## ZNG1A, Zinc-regulated GTPase metalloprotein activator 1A, Homo sapiens

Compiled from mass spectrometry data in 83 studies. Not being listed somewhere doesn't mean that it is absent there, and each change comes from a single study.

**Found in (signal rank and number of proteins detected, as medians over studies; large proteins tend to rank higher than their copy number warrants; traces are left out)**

- bone marrow plasma cells [no. 1000 of 3900 (1 study)]
- MCF7-TR cells [no. 1100 of 3100 (1 study)]
- embryoid bodies [no. 2800 of 9500 (1 study)]
- LM2 cells [no. 2500 of 7400 (1 study)]
- MOLT-4 cells [no. 2100 of 5000 (1 study)]
- lymphoma cell lines [no. 2900 of 9100 (1 study)]
- THP-1 macrophages [no. 2200 of 4800 (4 studies, 1600 to 2600)]
- Ishikawa cells [no. 2600 of 6800 (1 study)]
- T-ALL cells [no. 2700 of 7500 (1 study)]
- KM12SM cells [no. 2600 of 6700 (1 study)]
- MM.1S cells [no. 2600 of 6100 (2 studies, 2100 to 3100)]
- RT-112 cells [no. 1700 of 2600 (1 study)]
- HCT116 cells [no. 2800 of 6700 (7 studies, 1900 to 3900)]
- LNCaP cells [no. 2700 of 6000 (3 studies, 2200 to 3500)]
- cancer-associated fibroblasts [no. 2800 of 6400 (1 study)]
- KM12C cells [no. 2900 of 6800 (1 study)]
- MCF7 and T47D cells [no. 3100 of 7400 (1 study)]
- SW480 cells [no. 2900 of 6700 (2 studies, 2800 to 3000)]
- Ewing sarcoma cells [no. 3100 of 7300 (1 study)]
- Jurkat cells [no. 3400 of 8400 (3 studies, 2300 to 4200)]
- LNCaP AI cells [no. 3100 of 6700 (1 study)]
- Ramos cells [no. 3100 of 6800 (1 study)]
- HEK293T cells [no. 3400 of 8100 (5 studies, 2600 to 4800)]
- BeWo b30 cells [no. 2500 of 4000 (1 study)]
- SW1463 cells [no. 3600 of 8600 (1 study)]
- PC-3 cells [no. 2800 of 5200 (2 studies, 2500 to 3100)]
- Calu-3 cells (Homo sapiens with Severe acute respiratory syndrome coronavirus 2) [no. 2500 of 4000 (1 study)]
- iPS cells [no. 3300 of 6700 (2 studies, 2300 to 4200)]
- MV4-11 cells [no. 3600 of 8100 (2 studies, 3100 to 4100)]
- cancer cell lines [no. 3400 of 6900 (2 studies, 2400 to 4300)]
- U2OS cells [no. 4100 of 8800 (2 studies)]
- patient-derived tumoroids [no. 3600 of 6600 (1 study)]
- trophoblast stem cells [no. 3000 of 4400 (1 study)]
- SW620 cells [no. 3800 of 7000 (2 studies, 3300 to 4300)]
- Huh7 cells [no. 3800 of 7000 (2 studies, 3300 to 4400)]
- AMO-1 cells [no. 3300 of 5300 (1 study)]
- HMC3 cells [no. 4300 of 8200 (1 study)]
- MCF10A cells [no. 4300 of 8400 (2 studies, 3500 to 5200)]
- A549 cells [no. 4400 of 7500 (11 studies, middle half 3900 to 4900)]
- trophectoderm-like cells [no. 4700 of 8600 (1 study)]
- exocrine pancreas [no. 4200 of 6700 (1 study)]
- granulosa cells [no. 3900 of 5700 (1 study)]
- Huh7 cells (Homo sapiens with MERS coronavirus) [no. 4300 of 6900 (1 study)]
- K029A cells [no. 4100 of 6300 (1 study)]
- choroid plexus organoids [no. 4200 of 6300 (1 study)]
- HepG2 cells [no. 4800 of 8200 (3 studies, 3700 to 4900)]
- BT-549 cells [no. 4600 of 7500 (1 study)]
- 1BR3-hTERT cells [no. 4600 of 7400 (1 study)]
- ovarian tumor [no. 5200 of 8900 (1 study)]
- colorectal tumor [no. 5500 of 10000 (1 study)]
- K562 cells [no. 4900 of 7700 (2 studies, 4400 to 5300)]
- MCF7 cells [no. 4500 of 6400 (1 study)]
- placenta barrier model [no. 4700 of 7000 (1 study)]
- MelJuSo cells [no. 4600 of 6700 (1 study)]
- BE(2)-C cells [no. 4900 of 7400 (1 study)]
- prostate cancer cells [no. 5800 of 9600 (1 study)]
- MIA PaCa-2 cells [no. 5600 of 8600 (1 study)]

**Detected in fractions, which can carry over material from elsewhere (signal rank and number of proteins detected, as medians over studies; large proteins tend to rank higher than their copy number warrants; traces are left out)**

- PC-3 cells, extracellular vesicles [no. 1000 of 3600 (1 study)]

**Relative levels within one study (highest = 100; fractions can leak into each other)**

- haematopoietic and lymphoid cancer cell lines 100, prostate cancer cell lines 72, pleura cancer cell lines 69, soft tissue cancer cell lines 69, down to biliary tract cancer cell lines 28
- HCT116 cells 100, HEK293T cells 70, RPE1 cells 63, U2OS cells 52

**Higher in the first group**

- 22Rv1 prostate cancer cells vs benign RWPE-1 cells, both in MEM [human 22Rv1 prostate cancer cells vs human RWPE-1 benign prostate epithelial cells]: 1.9-fold (n=3)
- EBV infection (2 days) vs uninfected [primary B cells isolated from human peripheral blood and cultured]: 1.9-fold (n=3)
- EBV infection (4 days) vs uninfected [primary B cells isolated from human peripheral blood and cultured]: 2.8-fold (n=3)
- EBV infection (7 days) vs uninfected [primary B cells isolated from human peripheral blood and cultured]: 2.7-fold (n=3)
- EBV infection (14 days) vs uninfected [primary B cells isolated from human peripheral blood and cultured]: 2.4-fold (n=3)
- EBV infection (28 days) vs uninfected [primary B cells isolated from human peripheral blood and cultured]: 2.3-fold (n=3)
- 24 h after induction vs uninduced, both DMSO vehicle [chromatin fraction of human BLaER1 cells]: 1.6-fold (n=3)
- LNCaP prostate cancer cells vs benign RWPE-1 cells, both in MEM [human LNCaP prostate cancer cells vs human RWPE-1 benign prostate epithelial cells]: 3.1-fold (n=3)
- 10 nM R1881 vs ethanol vehicle [human LNCaP cells grown in charcoal-stripped serum medium]: 2.6-fold (n=3)

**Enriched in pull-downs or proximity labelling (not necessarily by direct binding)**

- SH-SZT2 pull-down (starved) vs SH-GFP pull-down [anti-Strep pull-downs from human HEK293 Flp-In T-REx cells inducibly expressing SH-tagged bait]: quantified only in SZT2 starved (n=6)